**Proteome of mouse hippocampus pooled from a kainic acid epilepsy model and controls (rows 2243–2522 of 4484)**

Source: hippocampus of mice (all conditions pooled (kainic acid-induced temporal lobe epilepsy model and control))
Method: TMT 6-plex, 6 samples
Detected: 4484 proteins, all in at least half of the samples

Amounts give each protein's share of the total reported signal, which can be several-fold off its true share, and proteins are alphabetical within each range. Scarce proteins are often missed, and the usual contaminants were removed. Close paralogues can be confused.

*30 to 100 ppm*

| gene name | protein |
| --- | --- |
| Abcf2 | ATP-binding cassette sub-family F member 2 |
| Abhd11 | sn-1-specific diacylglycerol lipase ABHD11 |
| Abhd14b | Putative protein-lysine deacylase ABHD14B |
| Acads | Short-chain specific acyl-CoA dehydrogenase, mitochondrial |
| Acsl5 | Long-chain-fatty-acid--CoA ligase 5 |
| Actl6b | Actin-like protein 6B |
| Adcy2 | Adenylate cyclase type 2 |
| Adissp | Adipose-secreted signaling protein |
| Ago1 | Protein argonaute-1 |
| Ahi1 | Jouberin |
| Aifm3 | Apoptosis-inducing factor 3 |
| Aldh3b1/Aldh3b3 | Aldehyde dehydrogenase family 3 member B1 |
| Ankrd28 | Serine/threonine-protein phosphatase 6 regulatory ankyrin repeat subunit A |
| Apba2 | Amyloid-beta A4 precursor protein-binding family A member 2 |
| Apbb1 | Amyloid beta precursor protein binding family B member 1 |
| Apoa4 | Apolipoprotein A-IV |
| Apoc1 | Apolipoprotein C-I |
| Aprt | Adenine phosphoribosyltransferase |
| Arhgap21 | Rho GTPase-activating protein 21 |
| Arhgap23 | Rho GTPase-activating protein 23 |
| Arhgef12 | Rho guanine nucleotide exchange factor 12 |
| Arhgef9 | Rho guanine nucleotide exchange factor 9 |
| Arl6ip5 | PRA1 family protein 3 |
| Arpc5l | Actin-related protein 2/3 complex subunit 5-like protein |
| Atp2a1 | Sarcoplasmic/endoplasmic reticulum calcium ATPase 1 |
| Atp6v0c | V-type proton ATPase 16 kDa proteolipid subunit c |
| Babam1 | BRISC and BRCA1-A complex member 1 |
| Begain | Brain-enriched guanylate kinase-associated protein |
| Bles03 | UPF0696 protein C11orf68 homolog |
| Bltp3b | Bridge-like lipid transfer protein family member 3B |
| Brox | BRO1 domain-containing protein BROX |
| C1qa | Complement C1q subcomponent subunit A |
| Ca14 | Carbonic anhydrase 14 |
| Ca4 | Carbonic anhydrase 4 |
| Cacna1e | Voltage-dependent R-type calcium channel subunit alpha-1E |
| Cad | Multifunctional protein CAD |
| Cadm1 | Cell adhesion molecule 1 |
| Camk1 | Calcium/calmodulin-dependent protein kinase type 1 |
| Camsap3 | Calmodulin-regulated spectrin-associated protein 3 |
| Capza1 | F-actin-capping protein subunit alpha-1 |
| Cbr3 | Carbonyl reductase [NADPH] 3 |
| Cbs | Cystathionine beta-synthase |
| Cc2d1a | Coiled-coil and C2 domain-containing protein 1A |
| Ccdc136 | Coiled-coil domain-containing protein 136 |
| Ccdc93 | Coiled-coil domain-containing protein 93 |
| Cd82 | CD82 antigen |
| Cds2 | Phosphatidate cytidylyltransferase 2 |
| Celf2 | CUGBP Elav-like family member 2 |
| Cep76 | Centrosomal protein of 76 kDa |
| Chchd4 | Mitochondrial intermembrane space import and assembly protein 40 |
| Chp1 | Calcineurin B homologous protein 1 |
| Clcn3 | H(+)/Cl(-) exchange transporter 3 |
| Cnpy2 | Protein canopy homolog 2 |
| Cntnap4 | Contactin-associated protein-like 4 |
| Col11a1 | Collagen alpha-1(XI) chain |
| Commd4 | COMM domain-containing protein 4 |
| Copg1 | Coatomer subunit gamma-1 |
| Coq7 | NADPH-dependent 3-demethoxyubiquinone 3-hydroxylase, mitochondrial |
| Cox7a2l | Cytochrome c oxidase subunit 7A2-like, mitochondrial |
| Cpm | Carboxypeptidase M |
| Crbn | Protein cereblon |
| Cryl1 | Lambda-crystallin homolog |
| Cryzl1 | Quinone oxidoreductase-like protein 1 |
| Csnk2a2 | Casein kinase II subunit alpha' |
| Cstb | Cystatin-B |
| Cyth1 | Cytohesin-1 |
| Cyth2 | Cytohesin-2 |
| Dap3 | Small ribosomal subunit protein mS29 |
| Dcaf7 | DDB1- and CUL4-associated factor 7 |
| Dctn6 | Dynactin subunit 6 |
| Ddx42 | ATP-dependent RNA helicase DDX42 |
| Dek | Protein DEK |
| Denr | Density-regulated protein |
| Dhdh | Trans-1,2-dihydrobenzene-1,2-diol dehydrogenase |
| Dhrs7 | Dehydrogenase/reductase SDR family member 7 |
| Dnaja3 | DnaJ homolog subfamily A member 3, mitochondrial |
| Dnm2 | Dynamin-2 |
| Dpp8 | Dipeptidyl peptidase 8 |
| Dpy30 | Protein dpy-30 homolog |
| Eif3g | Eukaryotic translation initiation factor 3 subunit G |
| Eif4g3 | Eukaryotic translation initiation factor 4 gamma 3 |
| Eipr1 | EARP and GARP complex-interacting protein 1 |
| Entpd2 | Ectonucleoside triphosphate diphosphohydrolase 2 |
| Ephx2 | Bifunctional epoxide hydrolase 2 |
| Erp29 | Endoplasmic reticulum resident protein 29 |
| Esyt2 | Extended synaptotagmin-2 |
| Exoc6b | Exocyst complex component 6B |
| Fam210a | Protein FAM210A |
| Fbxl20 | F-box/LRR-repeat protein 20 |
| Fis1 | Mitochondrial fission 1 protein |
| Flad1 | FAD synthase |
| Gabrg2 | Gamma-aminobutyric acid receptor subunit gamma-2 |
| Gba2 | Non-lysosomal glucosylceramidase |
| Gbe1 | 1,4-alpha-glucan-branching enzyme |
| Gdpgp1 | GDP-D-glucose phosphorylase 1 |
| Gfer | FAD-linked sulfhydryl oxidase ALR |
| Gmds | GDP-mannose 4,6 dehydratase |
| Gng11/Gngt1 | Guanine nucleotide-binding protein G(I)/G(S)/G(O) subunit gamma-11 |
| Gng5 | Guanine nucleotide-binding protein G(I)/G(S)/G(O) subunit gamma-5 |
| Gpx1 | Glutathione peroxidase 1 |
| Gramd1b | Protein Aster-B |
| Hapln2 | Hyaluronan and proteoglycan link protein 2 |
| Herc4 | Probable E3 ubiquitin-protein ligase HERC4 |
| Hexa | Beta-hexosaminidase subunit alpha |
| Homer2 | Homer protein homolog 2 |
| Hspa12b | Heat shock 70 kDa protein 12B |
| Htra2 | Serine protease HTRA2, mitochondrial |
| Hydin | Hydrocephalus-inducing protein |
| Igf2r | Cation-independent mannose-6-phosphate receptor |
| Igsf21 | Immunoglobulin superfamily member 21 |
| Impdh2 | Inosine-5'-monophosphate dehydrogenase 2 |
| Ipo9 | Importin-9 |
| Isca2 | Iron-sulfur cluster assembly 2 homolog, mitochondrial |
| Jph1 | Junctophilin-1 |
| Kcna1 | Potassium voltage-gated channel subfamily A member 1 |
| Kcnd3 | A-type voltage-gated potassium channel KCND3 |
| Kiaa1671 | Uncharacterized protein KIAA1671 |
| Kpna6 | Importin subunit alpha-7 |
| Kras | GTPase KRas |
| L2hgdh | L-2-hydroxyglutarate dehydrogenase, mitochondrial |
| Lama2 | Laminin subunit alpha-2 |
| Lgi2 | Leucine-rich repeat LGI family member 2 |
| Lrrc4b | Leucine-rich repeat-containing protein 4B |
| Lrrc8a | Volume-regulated anion channel subunit LRRC8A |
| Lynx1 | Ly-6/neurotoxin-like protein 1 |
| Lypla1 | Acyl-protein thioesterase 1 |
| Magohb/Magoh | Protein mago nashi homolog 2 |
| Map2k2 | Dual specificity mitogen-activated protein kinase kinase 2 |
| Map7d2 | MAP7 domain-containing protein 2 |
| Mblac2 | Acyl-coenzyme A thioesterase MBLAC2 |
| Metap2 | Methionine aminopeptidase 2 |
| Mff | Mitochondrial fission factor |
| Mgll | Monoglyceride lipase |
| Mpp1 | 55 kDa erythrocyte membrane protein |
| Mrpl39 | Large ribosomal subunit protein mL39 |
| Mrps35 | Small ribosomal subunit protein mS35 |
| Mtdh | Protein LYRIC |
| Mtmr7 | Phosphatidylinositol-3-phosphate phosphatase MTMR7 |
| Mycbp | c-Myc-binding protein |
| Mycbp2 | E3 ubiquitin-protein ligase MYCBP2 |
| Myl6b | Myosin light chain 6B |
| Nap1l5 | Nucleosome assembly protein 1-like 5 |
| Nars2 | Asparaginyl-tRNA synthetase |
| Ncoa5 | Nuclear receptor coactivator 5 |
| Ndufa11 | NADH dehydrogenase [ubiquinone] 1 alpha subcomplex subunit 11 |
| Ndufaf3 | NADH dehydrogenase [ubiquinone] 1 alpha subcomplex assembly factor 3 |
| Ndufaf4 | NADH dehydrogenase [ubiquinone] 1 alpha subcomplex assembly factor 4 |
| Necab1 | N-terminal EF-hand calcium-binding protein 1 |
| Nfu1 | NFU1 iron-sulfur cluster scaffold homolog, mitochondrial |
| Nid2 | Nidogen-2 |
| Nipsnap3b | Protein NipSnap homolog 3B |
| Nmt2 | Glycylpeptide N-tetradecanoyltransferase 2 |
| Nol3 | Nucleolar protein 3 |
| Nt5c | 5'(3')-deoxyribonucleotidase, cytosolic type |
| Ntng2 | Netrin-G2 |
| Nudt3 | Diphosphoinositol polyphosphate phosphohydrolase 1 |
| Ociad1 | OCIA domain-containing protein 1 |
| Ocrl | Inositol polyphosphate 5-phosphatase OCRL |
| Osbpl6 | Oxysterol-binding protein-related protein 6 |
| Oxnad1 | Oxidoreductase NAD-binding domain-containing protein 1 |
| Oxsr1 | Serine/threonine-protein kinase OSR1 |
| P01648 | Ig kappa chain V-V region HP 91A3 |
| P01864 | Ig gamma-2A chain C region secreted form |
| Papss1 | Bifunctional 3'-phosphoadenosine 5'-phosphosulfate synthase 1 |
| Parp1 | Poly [ADP-ribose] polymerase 1 |
| Pcbd1 | Pterin-4-alpha-carbinolamine dehydratase |
| Pcp4l1 | Purkinje cell protein 4-like protein 1 |
| Pde4d | 3',5'-cyclic-AMP phosphodiesterase 4D |
| Pdk2 | [Pyruvate dehydrogenase (acetyl-transferring)] kinase isozyme 2, mitochondrial |
| Pdk3 | [Pyruvate dehydrogenase (acetyl-transferring)] kinase isozyme 3, mitochondrial |
| Pfdn6 | Prefoldin subunit 6 |
| Pgm2 | Phosphopentomutase |
| Phkb | Phosphorylase b kinase regulatory subunit beta |
| Pik3r2 | Phosphatidylinositol 3-kinase regulatory subunit beta |
| Pin1 | Peptidyl-prolyl cis-trans isomerase NIMA-interacting 1 |
| Plppr4 | Phospholipid phosphatase-related protein type 4 |
| Pnn | Pinin |
| Pnp | Purine nucleoside phosphorylase |
| Ppp2r5c | Serine/threonine-protein phosphatase 2A 56 kDa regulatory subunit gamma isoform |
| Prickle2 | Prickle-like protein 2 |
| Prkaa1 | 5'-AMP-activated protein kinase catalytic subunit alpha-1 |
| Prmt8 | Protein arginine N-methyltransferase 8 |
| Prpf40a | Pre-mRNA-processing factor 40 homolog A |
| Prpsap2 | Phosphoribosyl pyrophosphate synthase-associated protein 2 |
| Psmb2 | Proteasome subunit beta type-2 |
| Psmb6 | Proteasome subunit beta type-6 |
| Psmd9 | 26S proteasome non-ATPase regulatory subunit 9 |
| Ptms | Parathymosin |
| Ptpn9 | Tyrosine-protein phosphatase non-receptor type 9 |
| Q91V76 | Ester hydrolase C11orf54 homolog |
| Rab11fip5 | Rab11 family-interacting protein 5 |
| Rab27b | Ras-related protein Rab-27B |
| Rab8b | Ras-related protein Rab-8B |
| Rabl6 | Rab-like protein 6 |
| Rad23a | UV excision repair protein RAD23 homolog A |
| Ralb | Ras-related protein Ral-B |
| Raly | RNA-binding protein Raly |
| Ranbp1 | Ran-specific GTPase-activating protein |
| Rasgrf2 | Ras-specific guanine nucleotide-releasing factor 2 |
| Reep2 | Receptor expression-enhancing protein 2 |
| Rheb | GTP-binding protein Rheb |
| Rin1 | Ras and Rab interactor 1 |
| Rpl23 | Large ribosomal subunit protein uL14 |
| Rpl29 | Large ribosomal subunit protein eL29 |
| Rpn2 | Dolichyl-diphosphooligosaccharide--protein glycosyltransferase subunit 2 |
| Rps15 | Small ribosomal subunit protein uS19 |
| Rraga | Ras-related GTP-binding protein A |
| Rras | Ras-related protein R-Ras |
| Safb/Safb2 | Scaffold attachment factor B1 |
| Sar1a | Small COPII coat GTPase SAR1A |
| Scg3 | Secretogranin-3 |
| Sco1 | Protein SCO1 homolog, mitochondrial |
| Serpina1b | Alpha-1-antitrypsin 1-2 |
| Setd3 | Actin-histidine N-methyltransferase |
| Sez6l2 | Seizure 6-like protein 2 |
| Sgtb | Small glutamine-rich tetratricopeptide repeat-containing protein beta |
| Sh3glb1 | Endophilin-B1 |
| Shank2 | SH3 and multiple ankyrin repeat domains protein 2 |
| Shisa6 | Protein shisa-6 |
| Shisa7 | Protein shisa-7 |
| Shmt2 | Serine hydroxymethyltransferase, mitochondrial |
| Shroom2 | Protein Shroom2 |
| Slc17a6 | Vesicular glutamate transporter 2 |
| Slc24a4 | Sodium/potassium/calcium exchanger 4 |
| Slc2a1 | Solute carrier family 2, facilitated glucose transporter member 1 |
| Slc30a9 | Proton-coupled zinc antiporter SLC30A9, mitochondrial |
| Slc39a7 | Zinc transporter SLC39A7 |
| Slc44a1 | Choline transporter-like protein 1 |
| Slc6a17 | Sodium-dependent neutral amino acid transporter SLC6A17 |
| Slc6a7 | Sodium-dependent proline transporter |
| Slc7a8 | Large neutral amino acids transporter small subunit 2 |
| Snrnp40 | U5 small nuclear ribonucleoprotein 40 kDa protein |
| Snrpd3 | Small nuclear ribonucleoprotein Sm D3 |
| Snrpg | Small nuclear ribonucleoprotein G |
| Snx1 | Sorting nexin-1 |
| Snx3 | Sorting nexin-3 |
| Sorl1 | Sortilin-related receptor |
| Spart | Spartin |
| Spon1 | Spondin-1 |
| Srr | Serine racemase |
| Ssr4 | Translocon-associated protein subunit delta |
| Stat3 | Signal transducer and activator of transcription 3 |
| Stim1 | Stromal interaction molecule 1 |
| Stk25 | Serine/threonine-protein kinase 25 |
| Sub1 | Activated RNA polymerase II transcriptional coactivator p15 |
| Sv2c | Synaptic vesicle glycoprotein 2C |
| Svop | Synaptic vesicle 2-related protein |
| Synj2bp | Synaptojanin-2-binding protein |
| Syt3 | Synaptotagmin-3 |
| Tars2 | Threonine--tRNA ligase, mitochondrial |
| Tbl1x | F-box-like/WD repeat-containing protein TBL1X |
| Thsd7a | Thrombospondin type-1 domain-containing protein 7A |
| Thumpd1 | THUMP domain-containing protein 1 |
| Timm8a1 | Mitochondrial import inner membrane translocase subunit Tim8 A |
| Timmdc1 | Complex I assembly factor TIMMDC1, mitochondrial |
| Tmed2 | Transmembrane emp24 domain-containing protein 2 |
| Tmem109 | Voltage-gated monoatomic cation channel TMEM109 |
| Tmem35a | Novel acetylcholine receptor chaperone |
| Tmem9b | Transmembrane protein 9B |
| Tmx1 | Thioredoxin-related transmembrane protein 1 |
| Tomm34 | Mitochondrial import receptor subunit TOM34 |
| Tpm2 | Tropomyosin beta chain |
| Traf3 | TNF receptor-associated factor 3 |
| Trappc12 | Trafficking protein particle complex subunit 12 |
| Trim42 | Tripartite motif-containing protein 42 |
| Trpv2 | Transient receptor potential cation channel subfamily V member 2 |
| Tubb4a | Tubulin beta-4A chain |
| Tusc3 | Dolichyl-diphosphooligosaccharide--protein glycosyltransferase subunit TUSC3 |
| Ubap2l | Ubiquitin-associated protein 2-like |
| Ubtf | Nucleolar transcription factor 1 |
| Ufc1 | Ubiquitin-fold modifier-conjugating enzyme 1 |
| Vamp1 | Vesicle-associated membrane protein 1 |
| Vps28 | Vacuolar protein sorting-associated protein 28 homolog |
| Vps36 | Vacuolar protein-sorting-associated protein 36 |
| Vps4a | Vacuolar protein sorting-associated protein 4A |
| Vps51 | Vacuolar protein sorting-associated protein 51 homolog |
| Wdfy3 | WD repeat and FYVE domain-containing protein 3 |
| Wdr13 | WD repeat-containing protein 13 |
| Yars2 | Tyrosine--tRNA ligase, mitochondrial |
| Zfyve1 | Zinc finger FYVE domain-containing protein 1 |